PS 40:5

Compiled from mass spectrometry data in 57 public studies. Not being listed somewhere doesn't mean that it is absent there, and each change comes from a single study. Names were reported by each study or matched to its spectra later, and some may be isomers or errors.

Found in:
liver (Mus musculus): 5 studies
blood plasma (Mus musculus): 4 studies
blood plasma (Homo sapiens): 3 studies
skeletal muscle (Mus musculus): 3 studies
sciatic nerve (Mus musculus): 3 studies
kidney (Mus musculus): 2 studies
retina (Mus musculus): 2 studies
larva (Danio rerio): 1 study
whole body (Haemonchus contortus): 1 study
white adipose tissue (Homo sapiens): 1 study
Huh-7 Lok cells (Homo sapiens): 1 study
subcutaneous adipose tissue (Homo sapiens): 1 study
GSC 8-11 cells (Homo sapiens): 1 study
skeletal muscle (Homo sapiens): 1 study
muscle (Homo sapiens): 1 study
liver (Homo sapiens): 1 study
BT-549 cells (Homo sapiens): 1 study
prostate (Homo sapiens): 1 study
hepatocytes (Homo sapiens): 1 study
HOG cells (Homo sapiens): 1 study
brain organoids (Homo sapiens): 1 study
adipose stem cells (Homo sapiens): 1 study
neutrophils (Homo sapiens): 1 study
MIA PaCa-2 cells (Homo sapiens): 1 study
frontal cortex (Homo sapiens): 1 study
HT-1080 cells (Homo sapiens): 1 study
glioblastoma stem cells (Homo sapiens): 1 study
C2C12 cells (Mus musculus): 1 study
adrenal gland (Mus musculus): 1 study
ear skin (Mus musculus): 1 study
small intestine (Mus musculus): 1 study
testis (Mus musculus): 1 study
white adipose tissue (Mus musculus): 1 study
dorsal root ganglion (Mus musculus): 1 study
heart (Mus musculus): 1 study
epididymal adipose tissue (Mus musculus): 1 study
cerebral cortex (Mus musculus): 1 study
RAW264.7 cells (Mus musculus): 1 study
entorhinal cortex (Mus musculus): 1 study
primary visual cortex (Mus musculus): 1 study
cortical neurons (Mus musculus): 1 study
activated B cells (Mus musculus): 1 study
CH12 cells (Mus musculus): 1 study
lung airways (Mus musculus): 1 study
brain (Mus musculus): 1 study
spinal cord (Mus musculus): 1 study
blood serum (Mus musculus): 1 study
inguinal adipose tissue (Mus musculus): 1 study
perigonadal adipose tissue (Mus musculus): 1 study
bone marrow myeloid cells (Mus musculus): 1 study
heart ventricle (Mus musculus): 1 study
embryonic cerebral cortex (Mus musculus): 1 study
blood plasma (Rattus norvegicus): 1 study
supraspinatus muscle (Rattus norvegicus): 1 study
distal colon (Rattus norvegicus): 1 study
colon (Rattus norvegicus): 1 study
intestinal neoplasm (Rattus norvegicus): 1 study
blood serum (Rattus norvegicus): 1 study
hippocampus (Rattus norvegicus): 1 study
gastrocnemius muscle (Rattus norvegicus): 1 study
heart (Rattus norvegicus): 1 study
kidney (Rattus norvegicus): 1 study
lung (Rattus norvegicus): 1 study
liver (Rattus norvegicus): 1 study
adult female worms (Schistosoma mansoni): 1 study

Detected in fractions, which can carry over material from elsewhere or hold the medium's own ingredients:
corpus luteum, lipid droplets (Bos taurus): 1 study
skeletal muscle, mitochondria (Homo sapiens): 1 study
frontal cortex, extracellular vesicles (Homo sapiens): 1 study
RAW264.7 cells, dense microsomes (Mus musculus): 1 study
RAW264.7 cells, mitochondria (Mus musculus): 1 study
RAW264.7 cells, nucleus (Mus musculus): 1 study
RAW264.7 cells, plasma membrane (Mus musculus): 1 study
skeletal muscle, mitochondria (Mus musculus): 1 study
kidney cortex, mitochondria (Rattus norvegicus): 1 study

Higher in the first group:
brain of Plp1-iCKO-Myrf mice | Sob-AM2 chow vs control chow in Cre-positive mice, 18 weeks after tamoxifen | 4x (n=8)
colon of rats | fish oil vs control | 3.3x (n=3)
colon of rats | fish oil vs no fish oil, both with AOM | 4.1x (n=3)
distal colon of rats | fish oil vs no fish oil, without tumor | 3.1x (n=3)
distal colon of rats | fish oil vs no fish oil, with tumor | 1.9x (n=3)
ear skin of 8-10 week old male C57BL/6J mice | Fads2 knockout vs wild type | 1.7x (n=3)
ventricles of 26-week-old female mice | dilated cardiomyopathy vs non-transgenic, both on standard chow | 1.7x (n=8)
ventricles of 26-week-old male mice | dilated cardiomyopathy vs non-transgenic, both on standard chow | 1.6x (n=7)
liver of 8-10 week old male C57BL/6J mice | Fads2 knockout vs wild type | 1.5x (n=3)
skeletal muscle of 8-10 week old male C57BL/6J mice | Fads2 knockout vs wild type | 1.8x (n=3)
tibialis anterior muscle of mice | mdx/mTR vs wild type | 1.5x (n=6)
left supraspinatus muscle of rats | 30 days after rotator cuff tear vs before tear | 1.9x (n=5)

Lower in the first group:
cerebral cortex of male C57BL/6J mice | aged (112 weeks) vs young (8 weeks) | 3.3x (n=5)
human RKI1 patient-derived glioblastoma stem cells | CMPD1 (25 µM, 14 days) persister cells vs untreated parent cells | 2.9x (n=3)
testis of 8-10 week old male C57BL/6J mice | Fads2 knockout vs wild type | 23x (n=3)